== Peflin (PEF1), Saccharomyces cerevisiae ==

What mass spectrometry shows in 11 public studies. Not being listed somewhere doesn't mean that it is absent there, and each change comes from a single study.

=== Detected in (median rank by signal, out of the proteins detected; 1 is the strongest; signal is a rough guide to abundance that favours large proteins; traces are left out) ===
* cultured cells [rank 2500 of 4100 (6 studies, 1500 to 2600)]

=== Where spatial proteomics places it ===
* cytosol [yeast cells]

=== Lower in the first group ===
* 2 h glycerol at 37°C vs glucose, wild type [Saccharomyces cerevisiae BY4741 cells]: 1.7x (n=4)
* desiccated and rehydrated soluble fraction vs total lysate [clarified lysate of Saccharomyces cerevisiae BY4742 cells from log-phase culture]: 1.8x (n=3)

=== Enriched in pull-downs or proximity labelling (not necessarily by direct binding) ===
* ALFA-tagged Lcb1 pull-down vs untagged control pull-down [anti-ALFA pull-downs from Saccharomyces cerevisiae cells]: 7.3x (n=3)

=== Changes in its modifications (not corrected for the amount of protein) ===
* S55 phosphorylation (P53238): rim15 deletion vs wild type, both treated with rapamycin for 1 h [Saccharomyces cerevisiae cells grown in synthetic dextrose complete medium]: 2.8x lower (n=3)
* S55 phosphorylation (P53238): heat shock vs exponential growth, both untreated [Saccharomyces cerevisiae cells grown in SD medium]: quantified only in exponential untreated (n=3)
* T48 phosphorylation (P53238): nitrogen starvation vs exponential growth, wild type [Saccharomyces cerevisiae wild-type cells grown in synthetic dextrose complete medium]: 3.7x lower (n=6)